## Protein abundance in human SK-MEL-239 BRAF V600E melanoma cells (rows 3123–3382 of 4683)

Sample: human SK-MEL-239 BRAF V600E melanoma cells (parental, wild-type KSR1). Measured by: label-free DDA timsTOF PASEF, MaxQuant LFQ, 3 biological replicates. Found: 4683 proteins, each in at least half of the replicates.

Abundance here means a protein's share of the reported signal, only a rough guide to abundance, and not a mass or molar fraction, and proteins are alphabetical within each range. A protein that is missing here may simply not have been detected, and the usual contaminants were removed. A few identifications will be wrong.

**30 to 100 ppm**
{"gene": "AARS2", "accession": "Q5JTZ9", "description": "Alanine--tRNA ligase, mitochondrial"}
{"gene": "AARSD1", "accession": "Q9BTE6", "description": "Alanyl-tRNA editing protein Aarsd1"}
{"gene": "ABHD6", "accession": "Q9BV23", "description": "Monoacylglycerol lipase ABHD6"}
{"gene": "ACTR1B", "accession": "P42025", "description": "Beta-centractin"}
{"gene": "ACTR5", "accession": "Q9H9F9", "description": "Actin-related protein 5"}
{"gene": "ACY1", "accession": "Q03154", "description": "Aminoacylase-1"}
{"gene": "AGFG1", "accession": "P52594", "description": "Arf-GAP domain and FG repeat-containing protein 1"}
{"gene": "AK4", "accession": "P27144", "description": "Adenylate kinase 4, mitochondrial"}
{"gene": "AKAP8L", "accession": "Q9ULX6", "description": "A-kinase anchor protein 8-like"}
{"gene": "ALG2", "accession": "Q9H553", "description": "Alpha-1,3/1,6-mannosyltransferase ALG2"}
{"gene": "ANKRD17", "accession": "O75179", "description": "Ankyrin repeat domain-containing protein 17"}
{"gene": "ANKRD52", "accession": "Q8NB46", "description": "Serine/threonine-protein phosphatase 6 regulatory ankyrin repeat subunit C"}
{"gene": "ARHGAP17", "accession": "Q68EM7", "description": "Rho GTPase-activating protein 17"}
{"gene": "ARIH1", "accession": "Q9Y4X5", "description": "E3 ubiquitin-protein ligase ARIH1"}
{"gene": "ARL6IP4", "accession": "Q66PJ3", "description": "ADP-ribosylation factor-like protein 6-interacting protein 4"}
{"gene": "ASH2L", "accession": "Q9UBL3", "description": "Set1/Ash2 histone methyltransferase complex subunit ASH2"}
{"gene": "ATG4B", "accession": "Q9Y4P1", "description": "Cysteine protease ATG4B"}
{"gene": "ATP6AP1", "accession": "Q15904", "description": "V-type proton ATPase subunit S1"}
{"gene": "BABAM2", "accession": "Q9NXR7", "description": "BRISC and BRCA1-A complex member 2"}
{"gene": "BMS1", "accession": "Q14692", "description": "Ribosome biogenesis protein BMS1 homolog"}
{"gene": "BPNT2", "accession": "Q9NX62", "description": "Golgi-resident adenosine 3',5'-bisphosphate 3'-phosphatase"}
{"gene": "BSDC1", "accession": "Q9NW68", "description": "BSD domain-containing protein 1"}
{"gene": "BTD", "accession": "P43251", "description": "Biotinidase"}
{"gene": "C11orf54", "accession": "Q9H0W9", "description": "Ester hydrolase C11orf54"}
{"gene": "C8orf33", "accession": "Q9H7E9", "description": "UPF0488 protein C8orf33"}
{"gene": "CARMIL1", "accession": "Q5VZK9", "description": "F-actin-uncapping protein LRRC16A"}
{"gene": "CBL", "accession": "P22681", "description": "E3 ubiquitin-protein ligase CBL"}
{"gene": "CCDC97", "accession": "Q96F63", "description": "Coiled-coil domain-containing protein 97"}
{"gene": "CCND1", "accession": "P24385", "description": "G1/S-specific cyclin-D1"}
{"gene": "CD99", "accession": "P14209", "description": "CD99 antigen"}
{"gene": "CDC27", "accession": "P30260", "description": "Cell division cycle protein 27 homolog"}
{"gene": "CDC42BPB", "accession": "Q9Y5S2", "description": "Serine/threonine-protein kinase MRCK beta"}
{"gene": "CDKAL1", "accession": "Q5VV42", "description": "Threonylcarbamoyladenosine tRNA methylthiotransferase"}
{"gene": "CENPB", "accession": "P07199", "description": "Major centromere autoantigen B"}
{"gene": "CENPT", "accession": "Q96BT3", "description": "Centromere protein T"}
{"gene": "CEP250", "accession": "Q9BV73", "description": "Centrosome-associated protein CEP250"}
{"gene": "CLCC1", "accession": "Q96S66", "description": "Chloride channel CLIC-like protein 1"}
{"gene": "CLPB", "accession": "Q9H078", "description": "Mitochondrial disaggregase"}
{"gene": "CMC2", "accession": "Q9NRP2", "description": "COX assembly mitochondrial protein 2 homolog"}
{"gene": "CMSS1", "accession": "Q9BQ75", "description": "Protein CMSS1"}
{"gene": "CNPY3", "accession": "Q9BT09", "description": "Protein canopy homolog 3"}
{"gene": "COIL", "accession": "P38432", "description": "Coilin"}
{"gene": "COL9A3", "accession": "Q14050", "description": "Collagen alpha-3(IX) chain"}
{"gene": "COMMD3", "accession": "Q9UBI1", "description": "COMM domain-containing protein 3"}
{"gene": "CPPED1", "accession": "Q9BRF8", "description": "Serine/threonine-protein phosphatase CPPED1"}
{"gene": "CRELD2", "accession": "Q6UXH1", "description": "Protein disulfide isomerase CRELD2"}
{"gene": "CRIPT", "accession": "Q9P021", "description": "Cysteine-rich PDZ-binding protein"}
{"gene": "CTTNBP2NL", "accession": "Q9P2B4", "description": "CTTNBP2 N-terminal-like protein"}
{"gene": "CUL9/CUL7", "accession": "Q8IWT3", "description": "Cullin-9"}
{"gene": "CYP20A1", "accession": "Q6UW02", "description": "Cytochrome P450 20A1"}
{"gene": "DBR1", "accession": "Q9UK59", "description": "Lariat debranching enzyme"}
{"gene": "DCP1A", "accession": "Q9NPI6", "description": "mRNA-decapping enzyme 1A"}
{"gene": "DCTN6", "accession": "O00399", "description": "Dynactin subunit 6"}
{"gene": "DCXR", "accession": "Q7Z4W1", "description": "L-xylulose reductase"}
{"gene": "DDX10", "accession": "Q13206", "description": "Probable ATP-dependent RNA helicase DDX10"}
{"gene": "DHX37", "accession": "Q8IY37", "description": "Probable ATP-dependent RNA helicase DHX37"}
{"gene": "DNAAF10", "accession": "Q96MX6", "description": "Dynein axonemal assembly factor 10"}
{"gene": "DNAAF5", "accession": "Q86Y56", "description": "Dynein axonemal assembly factor 5"}
{"gene": "DNPEP", "accession": "Q9ULA0", "description": "Aspartyl aminopeptidase"}
{"gene": "DPF2", "accession": "Q92785", "description": "Zinc finger protein ubi-d4"}
{"gene": "DPH2", "accession": "Q9BQC3", "description": "2-(3-amino-3-carboxypropyl)histidine synthase subunit 2"}
{"gene": "DPP7", "accession": "Q9UHL4", "description": "Dipeptidyl peptidase 2"}
{"gene": "DUS3L", "accession": "Q96G46", "description": "tRNA-dihydrouridine(47) synthase [NAD(P)(+)]-like"}
{"gene": "DYNLT3", "accession": "P51808", "description": "Dynein light chain Tctex-type 3"}
{"gene": "EHMT2", "accession": "Q96KQ7", "description": "Histone-lysine N-methyltransferase EHMT2"}
{"gene": "EIPR1", "accession": "Q53HC9", "description": "EARP and GARP complex-interacting protein 1"}
{"gene": "ENPP1", "accession": "P22413", "description": "Ectonucleotide pyrophosphatase/phosphodiesterase family member 1"}
{"gene": "ERGIC2", "accession": "Q96RQ1", "description": "Endoplasmic reticulum-Golgi intermediate compartment protein 2"}
{"gene": "ERI3", "accession": "O43414", "description": "ERI1 exoribonuclease 3"}
{"gene": "ETNK1", "accession": "Q9HBU6", "description": "Ethanolamine kinase 1"}
{"gene": "EXOC4", "accession": "Q96A65", "description": "Exocyst complex component 4"}
{"gene": "FADS3", "accession": "Q9Y5Q0", "description": "Fatty acid desaturase 3"}
{"gene": "FAM136A", "accession": "Q96C01", "description": "Protein FAM136A"}
{"gene": "FBXO30", "accession": "Q8TB52", "description": "F-box only protein 30"}
{"gene": "FGD4", "accession": "Q96M96", "description": "FYVE, RhoGEF and PH domain-containing protein 4"}
{"gene": "FMNL2", "accession": "Q96PY5", "description": "Formin-like protein 2"}
{"gene": "FN1", "accession": "P02751", "description": "Fibronectin"}
{"gene": "FNDC3B", "accession": "Q53EP0", "description": "Fibronectin type III domain-containing protein 3B"}
{"gene": "FTH1", "accession": "P02794", "description": "Ferritin heavy chain"}
{"gene": "GALNS", "accession": "P34059", "description": "N-acetylgalactosamine-6-sulfatase"}
{"gene": "GET4", "accession": "Q7L5D6", "description": "Golgi to ER traffic protein 4 homolog"}
{"gene": "GFUS", "accession": "Q13630", "description": "GDP-L-fucose synthase"}
{"gene": "GINS1", "accession": "Q14691", "description": "DNA replication complex GINS protein PSF1"}
{"gene": "GIPC3", "accession": "Q8TF64", "description": "PDZ domain-containing protein GIPC3"}
{"gene": "GIT1", "accession": "Q9Y2X7", "description": "ARF GTPase-activating protein GIT1"}
{"gene": "GLMN", "accession": "Q92990", "description": "Glomulin"}
{"gene": "GLRX", "accession": "P35754", "description": "Glutaredoxin-1"}
{"gene": "GLTP", "accession": "Q9NZD2", "description": "Glycolipid transfer protein"}
{"gene": "GNL1", "accession": "P36915", "description": "Guanine nucleotide-binding protein-like 1"}
{"gene": "GOLIM4", "accession": "O00461", "description": "Golgi integral membrane protein 4"}
{"gene": "GPATCH4", "accession": "Q5T3I0", "description": "G patch domain-containing protein 4"}
{"gene": "GPD1L", "accession": "Q8N335", "description": "Glycerol-3-phosphate dehydrogenase 1-like protein"}
{"gene": "GPRIN1", "accession": "Q7Z2K8", "description": "G protein-regulated inducer of neurite outgrowth 1"}
{"gene": "GRIPAP1", "accession": "Q4V328", "description": "GRIP1-associated protein 1"}
{"gene": "GTF2E1", "accession": "P29083", "description": "General transcription factor IIE subunit 1"}
{"gene": "GTPBP10", "accession": "A4D1E9", "description": "GTP-binding protein 10"}
{"gene": "GUK1", "accession": "Q16774", "description": "Guanylate kinase"}
{"gene": "HAUS8", "accession": "Q9BT25", "description": "HAUS augmin-like complex subunit 8"}
{"gene": "HDHD2", "accession": "Q9H0R4", "description": "Haloacid dehalogenase-like hydrolase domain-containing protein 2"}
{"gene": "HEATR3", "accession": "Q7Z4Q2", "description": "HEAT repeat-containing protein 3"}
{"gene": "HEBP2", "accession": "Q9Y5Z4", "description": "Heme-binding protein 2"}
{"gene": "HELLS", "accession": "Q9NRZ9", "description": "Lymphoid-specific helicase"}
{"gene": "HLA-C", "accession": "P10321", "description": "HLA class I histocompatibility antigen, C alpha chain"}
{"gene": "HMGN3", "accession": "Q15651", "description": "High mobility group nucleosome-binding domain-containing protein 3"}
{"gene": "HMGN5", "accession": "P82970", "description": "High mobility group nucleosome-binding domain-containing protein 5"}
{"gene": "HMOX1", "accession": "P09601", "description": "Heme oxygenase 1"}
{"gene": "INTS3", "accession": "Q68E01", "description": "Integrator complex subunit 3"}
{"gene": "IRS2", "accession": "Q9Y4H2", "description": "Insulin receptor substrate 2"}
{"gene": "ISY1", "accession": "Q9ULR0", "description": "Pre-mRNA-splicing factor ISY1 homolog"}
{"gene": "ITPR2", "accession": "Q14571", "description": "Inositol 1,4,5-trisphosphate-gated calcium channel ITPR2"}
{"gene": "ITPRID2", "accession": "P28290", "description": "Protein ITPRID2"}
{"gene": "KANK1", "accession": "Q14678", "description": "KN motif and ankyrin repeat domain-containing protein 1"}
{"gene": "KANK2", "accession": "Q63ZY3", "description": "KN motif and ankyrin repeat domain-containing protein 2"}
{"gene": "KDM2A", "accession": "Q9Y2K7", "description": "Lysine-specific demethylase 2A"}
{"gene": "KDM3B", "accession": "Q7LBC6", "description": "Lysine-specific demethylase 3B"}
{"gene": "KIN", "accession": "O60870", "description": "DNA/RNA-binding protein KIN17"}
{"gene": "KNSTRN", "accession": "Q9Y448", "description": "Small kinetochore-associated protein"}
{"gene": "LCP2", "accession": "Q13094", "description": "Lymphocyte cytosolic protein 2"}
{"gene": "LEMD3", "accession": "Q9Y2U8", "description": "Inner nuclear membrane protein Man1"}
{"gene": "LGMN", "accession": "Q99538", "description": "Legumain"}
{"gene": "LTN1", "accession": "O94822", "description": "E3 ubiquitin-protein ligase listerin"}
{"gene": "LYST", "accession": "Q99698", "description": "Lysosomal-trafficking regulator"}
{"gene": "LZTFL1", "accession": "Q9NQ48", "description": "Leucine zipper transcription factor-like protein 1"}
{"gene": "MARK2", "accession": "Q7KZI7", "description": "Serine/threonine-protein kinase MARK2"}
{"gene": "MDP1", "accession": "Q86V88", "description": "Magnesium-dependent phosphatase 1"}
{"gene": "MED29", "accession": "Q9NX70", "description": "Mediator of RNA polymerase II transcription subunit 29"}
{"gene": "METTL2A", "accession": "Q96IZ6", "description": "tRNA N(3)-cytidine methyltransferase METTL2A"}
{"gene": "MLPH", "accession": "Q9BV36", "description": "Melanophilin"}
{"gene": "MOSPD2", "accession": "Q8NHP6", "description": "Motile sperm domain-containing protein 2"}
{"gene": "MPG", "accession": "P29372", "description": "DNA-3-methyladenine glycosylase"}
{"gene": "MRPL2", "accession": "Q5T653", "description": "Large ribosomal subunit protein uL2m"}
{"gene": "MRPL30", "accession": "Q8TCC3", "description": "Large ribosomal subunit protein uL30m"}
{"gene": "MRPL53", "accession": "Q96EL3", "description": "Large ribosomal subunit protein mL53"}
{"gene": "MRPL57", "accession": "Q9BQC6", "description": "Large ribosomal subunit protein mL63"}
{"gene": "MRPL9", "accession": "Q9BYD2", "description": "Large ribosomal subunit protein bL9m"}
{"gene": "MRPS11", "accession": "P82912", "description": "Small ribosomal subunit protein uS11m"}
{"gene": "MRPS18A", "accession": "Q9NVS2", "description": "Large ribosomal subunit protein mL66"}
{"gene": "MRPS18C", "accession": "Q9Y3D5", "description": "Small ribosomal subunit protein bS18m"}
{"gene": "MSRB2", "accession": "Q9Y3D2", "description": "Methionine-R-sulfoxide reductase B2, mitochondrial"}
{"gene": "MVP", "accession": "Q14764", "description": "Major vault protein"}
{"gene": "MYCBP2", "accession": "O75592", "description": "E3 ubiquitin-protein ligase MYCBP2"}
{"gene": "MYH14", "accession": "Q7Z406", "description": "Myosin-14"}
{"gene": "NCDN", "accession": "Q9UBB6", "description": "Neurochondrin"}
{"gene": "NDE1/NDEL1", "accession": "Q9NXR1", "description": "Nuclear distribution protein nudE homolog 1"}
{"gene": "NDUFAF2", "accession": "Q8N183", "description": "NADH dehydrogenase [ubiquinone] 1 alpha subcomplex assembly factor 2"}
{"gene": "NDUFB3", "accession": "O43676", "description": "NADH dehydrogenase [ubiquinone] 1 beta subcomplex subunit 3"}
{"gene": "NEK7", "accession": "Q8TDX7", "description": "Serine/threonine-protein kinase Nek7"}
{"gene": "NFKB2", "accession": "Q00653", "description": "Nuclear factor NF-kappa-B p100 subunit"}
{"gene": "NKAP", "accession": "Q8N5F7", "description": "NF-kappa-B-activating protein"}
{"gene": "NOM1", "accession": "Q5C9Z4", "description": "Nucleolar MIF4G domain-containing protein 1"}
{"gene": "NRAS", "accession": "P01111", "description": "GTPase NRas"}
{"gene": "NSD2", "accession": "O96028", "description": "Histone-lysine N-methyltransferase NSD2"}
{"gene": "NSD3", "accession": "Q9BZ95", "description": "Histone-lysine N-methyltransferase NSD3"}
{"gene": "NUCB2", "accession": "P80303", "description": "Nucleobindin-2"}
{"gene": "NUDT1", "accession": "P36639", "description": "Oxidized purine nucleoside triphosphate hydrolase"}
{"gene": "NUP188", "accession": "Q5SRE5", "description": "Nucleoporin NUP188"}
{"gene": "ORC2", "accession": "Q13416", "description": "Origin recognition complex subunit 2"}
{"gene": "ORMDL3", "accession": "Q8N138", "description": "ORM1-like protein 3"}
{"gene": "OSBPL1A", "accession": "Q9BXW6", "description": "Oxysterol-binding protein-related protein 1"}
{"gene": "OSGEP", "accession": "Q9NPF4", "description": "tRNA N6-adenosine threonylcarbamoyltransferase"}
{"gene": "PAG1", "accession": "Q9NWQ8", "description": "Phosphoprotein associated with glycosphingolipid-enriched microdomains 1"}
{"gene": "PAK1IP1", "accession": "Q9NWT1", "description": "p21-activated protein kinase-interacting protein 1"}
{"gene": "PAK4", "accession": "O96013", "description": "Serine/threonine-protein kinase PAK 4"}
{"gene": "PCLAF", "accession": "Q15004", "description": "PCNA-associated factor"}
{"gene": "PCYOX1", "accession": "Q9UHG3", "description": "Prenylcysteine oxidase 1"}
{"gene": "PEX1", "accession": "O43933", "description": "Peroxisomal ATPase PEX1"}
{"gene": "PFDN4", "accession": "Q9NQP4", "description": "Prefoldin subunit 4"}
{"gene": "PIAS2", "accession": "O75928", "description": "E3 SUMO-protein ligase PIAS2"}
{"gene": "PIGS", "accession": "Q96S52", "description": "GPI-anchor transamidase component PIGS"}
{"gene": "PIP4K2B", "accession": "P78356", "description": "Phosphatidylinositol 5-phosphate 4-kinase type-2 beta"}
{"gene": "PITPNA", "accession": "Q00169", "description": "Phosphatidylinositol transfer protein alpha isoform"}
{"gene": "PMVK", "accession": "Q15126", "description": "Phosphomevalonate kinase"}
{"gene": "POGZ", "accession": "Q7Z3K3", "description": "Pogo transposable element with ZNF domain"}
{"gene": "POLA2", "accession": "Q14181", "description": "DNA polymerase alpha subunit B"}
{"gene": "POLR2H", "accession": "P52434", "description": "DNA-directed RNA polymerases I, II, and III subunit RPABC3"}
{"gene": "POMK", "accession": "Q9H5K3", "description": "Protein O-mannose kinase"}
{"gene": "PPIL3", "accession": "Q9H2H8", "description": "Peptidyl-prolyl cis-trans isomerase-like 3"}
{"gene": "PPP1R11", "accession": "O60927", "description": "E3 ubiquitin-protein ligase PPP1R11"}
{"gene": "PPWD1", "accession": "Q96BP3", "description": "Peptidylprolyl isomerase domain and WD repeat-containing protein 1"}
{"gene": "PRCC", "accession": "Q92733", "description": "Proline-rich protein PRCC"}
{"gene": "PRIM1", "accession": "P49642", "description": "DNA primase small subunit"}
{"gene": "PTK2", "accession": "Q05397", "description": "Focal adhesion kinase 1"}
{"gene": "QPCTL", "accession": "Q9NXS2", "description": "Glutaminyl-peptide cyclotransferase-like protein"}
{"gene": "RAB22A", "accession": "Q9UL26", "description": "Ras-related protein Rab-22A"}
{"gene": "RAB35", "accession": "Q15286", "description": "Ras-related protein Rab-35"}
{"gene": "RABL6", "accession": "Q3YEC7", "description": "Rab-like protein 6"}
{"gene": "RANBP10", "accession": "Q6VN20", "description": "Ran-binding protein 10"}
{"gene": "RANBP6", "accession": "O60518", "description": "Ran-binding protein 6"}
{"gene": "RCHY1", "accession": "Q96PM5", "description": "RING finger and CHY zinc finger domain-containing protein 1"}
{"gene": "REPIN1", "accession": "Q9BWE0", "description": "DNA-binding protein REPIN1"}
{"gene": "RHOT2", "accession": "Q8IXI1", "description": "Mitochondrial Rho GTPase 2"}
{"gene": "RIOX1", "accession": "Q9H6W3", "description": "Ribosomal oxygenase 1"}
{"gene": "RIOX2", "accession": "Q8IUF8", "description": "Ribosomal oxygenase 2"}
{"gene": "RIPOR1", "accession": "Q6ZS17", "description": "Rho family-interacting cell polarization regulator 1"}
{"gene": "RNF181", "accession": "Q9P0P0", "description": "E3 ubiquitin-protein ligase RNF181"}
{"gene": "RNF40", "accession": "O75150", "description": "E3 ubiquitin-protein ligase BRE1B"}
{"gene": "RNGTT", "accession": "O60942", "description": "mRNA-capping enzyme"}
{"gene": "RPP25", "accession": "Q9BUL9", "description": "Ribonuclease P protein subunit p25"}
{"gene": "RPP30", "accession": "P78346", "description": "Ribonuclease P protein subunit p30"}
{"gene": "RTN4IP1", "accession": "Q8WWV3", "description": "NAD(P)H oxidoreductase RTN4IP1, mitochondrial"}
{"gene": "SAP30", "accession": "O75446", "description": "Histone deacetylase complex subunit SAP30"}
{"gene": "SBNO1", "accession": "A3KN83", "description": "Protein strawberry notch homolog 1"}
{"gene": "SCAF4", "accession": "O95104", "description": "SR-related and CTD-associated factor 4"}
{"gene": "SCPEP1", "accession": "Q9HB40", "description": "Retinoid-inducible serine carboxypeptidase"}
{"gene": "SCRN3", "accession": "Q0VDG4", "description": "Secernin-3"}
{"gene": "SDF2", "accession": "Q99470", "description": "Stromal cell-derived factor 2"}
{"gene": "SDHAF3", "accession": "Q9NRP4", "description": "Succinate dehydrogenase assembly factor 3, mitochondrial"}
{"gene": "SELENOH", "accession": "Q8IZQ5", "description": "Selenoprotein H"}
{"gene": "SERPINB8", "accession": "P50452", "description": "Serpin B8"}
{"gene": "SETD7", "accession": "Q8WTS6", "description": "Histone-lysine N-methyltransferase SETD7"}
{"gene": "SF3B4", "accession": "Q15427", "description": "Splicing factor 3B subunit 4"}
{"gene": "SKA1", "accession": "Q96BD8", "description": "SKA complex subunit 1"}
{"gene": "SLC25A1", "accession": "P53007", "description": "Tricarboxylate transport protein, mitochondrial"}
{"gene": "SMAD4", "accession": "Q13485", "description": "Mothers against decapentaplegic homolog 4"}
{"gene": "SMAP2", "accession": "Q8WU79", "description": "Stromal membrane-associated protein 2"}
{"gene": "SMG9", "accession": "Q9H0W8", "description": "Nonsense-mediated mRNA decay factor SMG9"}
{"gene": "SNX27", "accession": "Q96L92", "description": "Sorting nexin-27"}
{"gene": "SPC25", "accession": "Q9HBM1", "description": "Kinetochore protein Spc25"}
{"gene": "SRGAP2", "accession": "O75044", "description": "SLIT-ROBO Rho GTPase-activating protein 2"}
{"gene": "STAMBP", "accession": "O95630", "description": "STAM-binding protein"}
{"gene": "STAT2", "accession": "P52630", "description": "Signal transducer and activator of transcription 2"}
{"gene": "STK38", "accession": "Q15208", "description": "Serine/threonine-protein kinase 38"}
{"gene": "STRN4", "accession": "Q9NRL3", "description": "Striatin-4"}
{"gene": "SYNM", "accession": "O15061", "description": "Synemin"}
{"gene": "TAB1", "accession": "Q15750", "description": "TGF-beta-activated kinase 1 and MAP3K7-binding protein 1"}
{"gene": "TBC1D9B", "accession": "Q66K14", "description": "TBC1 domain family member 9B"}
{"gene": "TFB2M", "accession": "Q9H5Q4", "description": "Dimethyladenosine transferase 2, mitochondrial"}
{"gene": "TFCP2", "accession": "Q12800", "description": "Alpha-globin transcription factor CP2"}
{"gene": "TIPIN", "accession": "Q9BVW5", "description": "TIMELESS-interacting protein"}
{"gene": "TMEM165", "accession": "Q9HC07", "description": "Putative divalent cation/proton antiporter TMEM165"}
{"gene": "TMEM209", "accession": "Q96SK2", "description": "Transmembrane protein 209"}
{"gene": "TMEM214", "accession": "Q6NUQ4", "description": "Transmembrane protein 214"}
{"gene": "TMEM222", "accession": "Q9H0R3", "description": "Transmembrane protein 222"}
{"gene": "TMEM30A", "accession": "Q9NV96", "description": "Cell cycle control protein 50A"}
{"gene": "TOP3A", "accession": "Q13472", "description": "DNA topoisomerase 3-alpha"}
{"gene": "TRAF2", "accession": "Q12933", "description": "TNF receptor-associated factor 2"}
{"gene": "TRIP12", "accession": "Q14669", "description": "E3 ubiquitin-protein ligase TRIP12"}
{"gene": "TRMT1", "accession": "Q9NXH9", "description": "tRNA (guanine(26)-N(2))-dimethyltransferase"}
{"gene": "TXNL4B", "accession": "Q9NX01", "description": "Thioredoxin-like protein 4B"}
{"gene": "TXNRD2", "accession": "Q9NNW7", "description": "Thioredoxin reductase 2, mitochondrial"}
{"gene": "UBE4A", "accession": "Q14139", "description": "Ubiquitin conjugation factor E4 A"}
{"gene": "UBL4A", "accession": "P11441", "description": "Ubiquitin-like protein 4A"}
{"gene": "UBXN6", "accession": "Q9BZV1", "description": "UBX domain-containing protein 6"}
{"gene": "UQCC3", "accession": "Q6UW78", "description": "Ubiquinol-cytochrome-c reductase complex assembly factor 3"}
{"gene": "USP19", "accession": "O94966", "description": "Ubiquitin carboxyl-terminal hydrolase 19"}
{"gene": "USP24", "accession": "Q9UPU5", "description": "Ubiquitin carboxyl-terminal hydrolase 24"}
{"gene": "VPS51", "accession": "Q9UID3", "description": "Vacuolar protein sorting-associated protein 51 homolog"}
{"gene": "VPS53", "accession": "Q5VIR6", "description": "Vacuolar protein sorting-associated protein 53 homolog"}
{"gene": "VTI1A", "accession": "Q96AJ9", "description": "Vesicle transport through interaction with t-SNAREs homolog 1A"}
{"gene": "WASHC4", "accession": "Q2M389", "description": "WASH complex subunit 4"}
{"gene": "WDR75", "accession": "Q8IWA0", "description": "WD repeat-containing protein 75"}
{"gene": "WNK1", "accession": "Q9H4A3", "description": "Serine/threonine-protein kinase WNK1"}
{"gene": "XRN1", "accession": "Q8IZH2", "description": "5'-3' exoribonuclease 1"}
{"gene": "XXYLT1", "accession": "Q8NBI6", "description": "Xyloside xylosyltransferase 1"}
{"gene": "XYLB", "accession": "O75191", "description": "Xylulose kinase"}
{"gene": "YES1", "accession": "P07947", "description": "Tyrosine-protein kinase Yes"}
{"gene": "YIPF4", "accession": "Q9BSR8", "description": "Protein YIPF4"}
{"gene": "ZBTB7A", "accession": "O95365", "description": "Zinc finger and BTB domain-containing protein 7A"}
{"gene": "ZCCHC17", "accession": "Q9NP64", "description": "Zinc finger CCHC domain-containing protein 17"}
{"gene": "ZNF24", "accession": "P17028", "description": "Zinc finger protein 24"}